## Abcc1 (Multidrug resistance-associated protein 1) in Rattus norvegicus [Q8CG09]

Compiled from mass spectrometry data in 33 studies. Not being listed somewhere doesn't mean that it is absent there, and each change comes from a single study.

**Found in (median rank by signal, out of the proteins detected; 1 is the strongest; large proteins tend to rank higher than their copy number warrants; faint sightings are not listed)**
  blood: #62 of 1400 (1 study)
  neurointermediate lobe of pituitary: #1300 of 7400 (2 studies, 1100 to 1500)
  astrocytes: #1100 of 3700 (1 study)
  prostate: #1400 of 3900 (1 study)
  cultured neuronal cells: #2000 of 6300 (1 study)
  bone marrow mesenchymal stromal cells: #2200 of 7300 (1 study)
  biotube graft: #1000 of 1600 (1 study)
  heart left ventricle: #1600 of 3300 (2 studies, 690 to 2500)
  left ventricle: #2500 of 5400 (1 study)
  cardiomyocytes: #2600 of 5500 (1 study)
  hippocampus: #3100 of 8000 (3 studies, 3100 to 3700)
  right ventricle: #2600 of 5300 (1 study)
  right atrium: #2700 of 5700 (1 study)
  left atrium: #2800 of 5600 (1 study)
  heart: #3200 of 6400 (3 studies, 2000 to 3400)
  INS-1E cells: #4100 of 10000 (1 study)
  frontal cortex: #3100 of 5800 (2 studies, 2600 to 3500)
  spinal cord: #3300 of 6600 (3 studies, 3100 to 4400)
  lateral septum: #2600 of 3800 (1 study)
  brain: #3200 of 5500 (2 studies, 920 to 5400)
  heart primordium: #3600 of 7200 (1 study)
  glomerulus: #3500 of 6200 (1 study)
  primitive heart tube: #3900 of 7100 (1 study)
  NR8383 cells: #3600 of 6000 (1 study)

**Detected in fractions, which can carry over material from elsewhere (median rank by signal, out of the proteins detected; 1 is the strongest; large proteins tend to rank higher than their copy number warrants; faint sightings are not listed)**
  L6 myoblasts, membranes: #320 of 6200 (1 study)
  INS-1E cells, membranes: #2600 of 9300 (1 study)

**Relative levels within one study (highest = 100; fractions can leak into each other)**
  microvascular fragment spheroids 100, angiotumoroids 88, tumor cell spheroids 31
  fractions of INS-1E cells: membranes 100, nucleus 80, whole 51

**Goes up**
  angiotumoroid (tumor cells plus microvascular fragments) vs tumor cell spheroid, in angiotumoroids of primary rat breast tumor cells co-cultured with adipose-derived microvascular fragments in low-attachment culture vs spheroids of primary rat breast tumor cells grown in low-attachment culture: 2.6× (n=4)

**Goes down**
  7-day myotubes vs undifferentiated myoblasts, in membrane-enriched fraction of rat L6 myoblast cell line differentiated into myotubes: 1.4× (n=3)

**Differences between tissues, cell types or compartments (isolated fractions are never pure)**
  membrane fraction vs total lysate, in Rattus norvegicus INS-1E cells: 1.6× higher (n=3)

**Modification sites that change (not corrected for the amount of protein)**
  S916 phosphorylation (Q8CG09): hyperosmotic stress vs untreated, in differentiated rat L6 myotubes: 4.3× higher (n=3)
  S918 phosphorylation (Q8CG09): hyperosmotic stress vs untreated, in differentiated rat L6 myotubes: 6.5× higher (n=3)